## Acute insulin response of phosphorylation in mouse 3T3-L1 adipocytes made insulin resistant by prolonged insulin exposure

Cultured mouse 3T3-L1 adipocytes were made insulin resistant by long-term exposure to insulin, then serum-starved and given 100 nM insulin or vehicle for 10 minutes. Phosphopeptides were enriched from whole-cell digests and quantified label-free. Sustained high insulin is a common cell model of hyperinsulinaemia-driven insulin resistance and reduces insulin-stimulated glucose uptake.

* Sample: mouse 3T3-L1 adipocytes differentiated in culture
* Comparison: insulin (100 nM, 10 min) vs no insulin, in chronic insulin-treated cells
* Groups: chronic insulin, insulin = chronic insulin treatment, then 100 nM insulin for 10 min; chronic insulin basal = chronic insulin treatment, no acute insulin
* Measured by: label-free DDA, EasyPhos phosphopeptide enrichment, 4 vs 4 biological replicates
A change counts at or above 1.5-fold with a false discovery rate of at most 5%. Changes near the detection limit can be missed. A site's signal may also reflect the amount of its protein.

Of 14645 phosphorylation sites compared, 121 were higher and 16 lower in “chronic insulin, insulin” than in “chronic insulin basal”.

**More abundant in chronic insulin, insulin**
Gene name	Residue	Accession	Description	Fold	Replicates agreeing
Tacc2	T521	Q9JJG0	Transforming acidic coiled-coil-containing protein 2	49x	4/4
Rps6	S242	P62754	Small ribosomal subunit protein eS6	35x	4/4
Eif4ebp2	T70	P70445	Eukaryotic translation initiation factor 4E-binding protein 2	34x	4/4
Khdrbs1	S70	Q60749	KH domain-containing, RNA-binding, signal transduction-associated protein 1	27x	4/4
Rps6	S235	P62754	Small ribosomal subunit protein eS6	23x	4/4
Ndrg1	T356	Q62433	Protein NDRG1	16x	2/2
Iws1	S667	Q8C1D8	Protein IWS1 homolog	14x	4/4
Maf1	S75	Q9D0U6	Repressor of RNA polymerase III transcription MAF1 homolog	14x	4/4
Hdgfl2	S450	Q3UMU9	Hepatoma-derived growth factor-related protein 2	13x	4/4
Pde3b	S536	Q61409	cGMP-inhibited 3',5'-cyclic phosphodiesterase 3B	13x	4/4
Afdn	S1795	Q9QZQ1	Afadin	13x	4/4
Numa1	S1973	E9Q7G0	Nuclear mitotic apparatus protein 1	13x	4/4
Pde3b	S421	Q61409	cGMP-inhibited 3',5'-cyclic phosphodiesterase 3B	12x	4/4
Pde3b	S474	Q61409	cGMP-inhibited 3',5'-cyclic phosphodiesterase 3B	11x	4/4
Washc2	S986	Q6PGL7	WASH complex subunit 2	11x	4/4
Dbndd2	S117	Q9CRD4	Dysbindin domain-containing protein 2	11x	4/4
Cttnbp2nl	S567	Q99LJ0	CTTNBP2 N-terminal-like protein	10x	4/4
Riox1	S107	Q9JJF3	Ribosomal oxygenase 1	10x	4/4
Prkag2	S117	Q91WG5	5'-AMP-activated protein kinase subunit gamma-2	10x	4/4
Abi1	S240	Q8CBW3	Abl interactor 1	10x	3/3
Snx2	T107	Q9CWK8	Sorting nexin-2	10x	4/4
Irs2	S362	P81122	Insulin receptor substrate 2	9.7x	4/4
Pdcd4	S457	Q61823	Programmed cell death protein 4	9x	4/4
Dmtn	S29	Q9WV69	Dematin	8.7x	4/4
Ulk1	S450	O70405	Serine/threonine-protein kinase ULK1	8.7x	4/4
Tbc1d4	S595	Q8BYJ6	TBC1 domain family member 4	8.4x	4/4
Akt1s1	T247	Q9D1F4	Proline-rich AKT1 substrate 1	8.2x	4/4
Tpr	S2223	F6ZDS4	Nucleoprotein TPR	8.1x	4/4
Prkag2	S113	Q91WG5	5'-AMP-activated protein kinase subunit gamma-2	8.1x	4/4
Mapk3	Y205	Q63844	Mitogen-activated protein kinase 3	8x	4/4
Mapk1	Y185	P63085	Mitogen-activated protein kinase 1	7.9x	4/4
Nelfa	T277	Q8BG30	Negative elongation factor A	7.6x	4/4
Foxo1	S316	Q9R1E0	Forkhead box protein O1	7.6x	4/4
Pdlim5	S137	Q8CI51	PDZ and LIM domain protein 5	7.5x	4/4
Arhgap22	S397	Q8BL80	Rho GTPase-activating protein 22	7.4x	4/4
Snx2	T106	Q9CWK8	Sorting nexin-2	7.2x	4/4
Eif4ebp1	T69	Q60876	Eukaryotic translation initiation factor 4E-binding protein 1	7.1x	4/4
Pcbp1	S264	P60335	Poly(rC)-binding protein 1	7x	4/4
Patl1	S179	Q3TC46	Protein PAT1 homolog 1	6.9x	4/4
Eif4ebp1	S64	Q60876	Eukaryotic translation initiation factor 4E-binding protein 1	6.8x	4/4
Patl1	S184	Q3TC46	Protein PAT1 homolog 1	6.7x	4/4
Frs2	S155	Q8C180	Fibroblast growth factor receptor substrate 2	6.5x	4/4
Nfix	S265	P70257	Nuclear factor 1 X-type	6.2x	4/4
Stx7	S2	O70439	Syntaxin-7	6.2x	4/4
Szt2	S3230	A2A9C3	KICSTOR complex protein SZT2	6x	4/4
Tjp1	Y898	P39447	Tight junction protein 1	5.9x	4/4
Ubap2l	T439	Q80X50	Ubiquitin-associated protein 2-like	5.8x	3/3
Cttnbp2nl	S562	Q99LJ0	CTTNBP2 N-terminal-like protein	5.7x	4/4
Cast	S518	P51125	Calpastatin	5.7x	4/4
Ndrg1	S330	Q62433	Protein NDRG1	5.7x	4/4
Ube2h	S3 and/or S5	P62257	Ubiquitin-conjugating enzyme E2 H	5.7x	4/4
Abhd15	S425	Q5F2F2	Protein ABHD15	5.4x	4/4
Ranbp3	S58	Q9CT10	Ran-binding protein 3	5.4x	4/4
Ahnak	S42	E9Q616	AHNAK nucleoprotein	5.3x	4/4
Flnc	S2234	Q8VHX6	Filamin-C	5.2x	4/4
Pde3b	S296	Q61409	cGMP-inhibited 3',5'-cyclic phosphodiesterase 3B	5.1x	4/4
Pcbp2	S268	Q61990	Poly(rC)-binding protein 2	5.1x	4/4
Jpt2	S30	Q6PGH2	Jupiter microtubule associated homolog 2	5.1x	4/4
Hdgfl2	S454	Q3UMU9	Hepatoma-derived growth factor-related protein 2	5x	4/4
Eef2k	S70	O08796	Eukaryotic elongation factor 2 kinase	4.7x	4/4
Tsc22d4	S271	Q9EQN3	TSC22 domain family protein 4	4.7x	4/4
Plekhf2	S226	Q91WB4	Pleckstrin homology domain-containing family F member 2	4.7x	4/4
Tns1	S1054	E9Q0S6	Tensin-1	4.5x	4/4
Mknk2	S74	Q8CDB0	MAP kinase-interacting serine/threonine-protein kinase 2	4.4x	4/4
Zfp36l2	S127	P23949	mRNA decay activator protein ZFP36L2	4.4x	4/4
Zc3hc1	S406	Q80YV2	Zinc finger C3HC-type protein 1	4.4x	4/4
Timm50	S341	Q9D880	Mitochondrial import inner membrane translocase subunit TIM50	4.4x	4/4
Pxn	S137	Q8VI36	Paxillin	4.3x	4/4
Fam13a	S322	Q8BGI4	Protein FAM13A	4.2x	4/4
Trafd1	S450	Q3UDK1	TRAF-type zinc finger domain-containing protein 1	4.2x	4/4
Acly	S455	Q91V92	ATP-citrate synthase	4.1x	4/4
Crtc2	S465	Q3U182	CREB-regulated transcription coactivator 2	4.1x	4/4
Cep170	S1150	Q6A065	Centrosomal protein of 170 kDa	4.1x	4/4
Plekhg3	S1141	Q4VAC9	Pleckstrin homology domain-containing family G member 3	4x	4/4
Znrf2	S18	Q71FD5	E3 ubiquitin-protein ligase ZNRF2	4x	4/4
Tacc1	S376	Q6Y685	Transforming acidic coiled-coil-containing protein 1	4x	4/4
Ahnak2	S346	Q3URZ6	AHNAK nucleoprotein 2	4x	3/3
Gigyf2	S30	Q6Y7W8	GRB10-interacting GYF protein 2	3.7x	4/4
Gigyf2	S26	Q6Y7W8	GRB10-interacting GYF protein 2	3.7x	4/4
Ahnak	S136	E9Q616	AHNAK nucleoprotein	3.7x	4/4
Tnks1bp1	S869	P58871	182 kDa tankyrase-1-binding protein	3.7x	4/4
Smcr8	S416	Q3UMB5	Guanine nucleotide exchange protein SMCR8	3.6x	4/4
Irs1	S265	P35569	Insulin receptor substrate 1	3.6x	4/4
Wdr91	S257	Q7TMQ7	WD repeat-containing protein 91	3.6x	4/4
Secisbp2	S229	Q3U1C4	Selenocysteine insertion sequence-binding protein 2	3.6x	4/4
Gab2	S211	Q9Z1S8	GRB2-associated-binding protein 2	3.5x	4/4
Cep170b	S653	Q80U49	Centrosomal protein of 170 kDa protein B	3.5x	4/4
Prkaa1	S496	Q5EG47	5'-AMP-activated protein kinase catalytic subunit alpha-1	3.5x	4/4
Ankle2	S820	Q6P1H6	Ankyrin repeat and LEM domain-containing protein 2	3.5x	4/4
Cnbp	S49	P53996	CCHC-type zinc finger nucleic acid binding protein	3.4x	4/4
Ahnak	S4890	E9Q616	AHNAK nucleoprotein	3.4x	4/4
Zc3h11a	S289	Q6NZF1	Zinc finger CCCH domain-containing protein 11A	3.4x	4/4
Crtc2	S466	Q3U182	CREB-regulated transcription coactivator 2	3.4x	4/4
Mindy1	S103	Q76LS9	Ubiquitin carboxyl-terminal hydrolase MINDY-1	3.3x	4/4
Ppp1r12c	S411	Q3UMT1	Protein phosphatase 1 regulatory subunit 12C	3.3x	4/4
Tbc1d4	S348	Q8BYJ6	TBC1 domain family member 4	3.2x	4/4
Bcas3	S869	Q8CCN5	BCAS3 microtubule associated cell migration factor	3.2x	4/4
Sgta	S307	Q8BJU0	Small glutamine-rich tetratricopeptide repeat-containing protein alpha	3x	4/4
Map1a	T2182	Q9QYR6	Microtubule-associated protein 1A	3x	4/4
Zc3h11a	S740	Q6NZF1	Zinc finger CCCH domain-containing protein 11A	3x	4/4
Zfp36l2	S147	P23949	mRNA decay activator protein ZFP36L2	2.9x	4/4
Phf14	S828	Q9D4H9	PHD finger protein 14	2.9x	4/4
Psma5	S16	Q9Z2U1	Proteasome subunit alpha type-5	2.9x	4/4
Zc3h12a	S454	Q5D1E7	Endoribonuclease ZC3H12A	2.9x	4/4
Utrn	S3295	E9Q6R7	Utrophin	2.8x	4/4
Fam13a	S287	Q8BGI4	Protein FAM13A	2.7x	4/4
Rtkn	S520	Q8C6B2	Rhotekin	2.7x	4/4
Mdm2	S163	P23804	E3 ubiquitin-protein ligase Mdm2	2.7x	4/4
Larp1	T762	Q6ZQ58	La-related protein 1	2.7x	4/4
Wnk4	S676	Q80UE6	Serine/threonine-protein kinase WNK4	2.6x	4/4
Prag1	S131	Q571I4	Inactive tyrosine-protein kinase PRAG1	2.6x	4/4
Reps1	S708	O54916	RalBP1-associated Eps domain-containing protein 1	2.6x	4/4
C2cd5	T285	Q7TPS5	C2 domain-containing protein 5	2.5x	4/4
Tfeb	S108	Q9R210	Transcription factor EB	2.4x	4/4
Psmf1	S189	Q8BHL8	Proteasome inhibitor PI31 subunit	2.4x	4/4
Golga4	S41	Q91VW5	Golgin subfamily A member 4	2.4x	4/4
Sipa1l2	S1461	Q80TE4	Signal-induced proliferation-associated 1-like protein 2	2.3x	4/4
Kank1	S325	E9Q238	KN motif and ankyrin repeat domains 1	2.2x	4/4
Tcf12	S583	Q61286	Transcription factor 12	2.1x	4/4
Ppp6r1	S739	Q7TSI3	Serine/threonine-protein phosphatase 6 regulatory subunit 1	2.1x	4/4
Sorbs1	S261	Q62417	Sorbin and SH3 domain-containing protein 1	2.1x	4/4

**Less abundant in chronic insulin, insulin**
Symbol	Residue	Accession	Description	Fold	Replicates agreeing
Wrn	S1045	O09053	Bifunctional 3'-5' exonuclease/ATP-dependent helicase WRN	19x	2/2
Cdk13	S401	Q69ZA1	Cyclin-dependent kinase 13	14x	3/3
Rps6	S247	P62754	Small ribosomal subunit protein eS6	12x	4/4
Pgk1	T243	P09411	Phosphoglycerate kinase 1	5.7x	3/3
Lipe	S651	P54310	Hormone-sensitive lipase	5.3x	4/4
Lipe	S650	P54310	Hormone-sensitive lipase	4.8x	3/3
Plin1	S81	Q8CGN5	Perilipin-1	4.8x	4/4
Rbsn	S225	Q80Y56	Rabenosyn-5	4.7x	3/3
Tcea1	S96	P10711	Transcription elongation factor A protein 1	4.2x	4/4
Plin1	S130	Q8CGN5	Perilipin-1	4x	4/4
Eepd1	S25	Q3TGW2	Endonuclease/exonuclease/phosphatase family domain-containing protein 1	3.4x	4/4
Plin1	S492	Q8CGN5	Perilipin-1	2.7x	4/4
Hectd1	S1572	Q69ZR2	E3 ubiquitin-protein ligase HECTD1	2.7x	4/4
Phldb1	T518	Q6PDH0	Pleckstrin homology-like domain family B member 1	2.5x	4/4
Kif13b	S1799	A0A286YCV9	Kinesin family member 13B	2.4x	4/4
Kif13b	S1798	A0A286YCV9	Kinesin family member 13B	2.1x	4/4

Increases still centre on mTORC1 and Akt targets such as ribosomal protein S6, 4E-BP2, PRAS40 (Akt1s1), Pde3b and Tbc1d4, but far fewer sites respond than in untreated adipocytes. Sites on perilipin-1 and hormone-sensitive lipase fall, in keeping with insulin opposing lipolysis.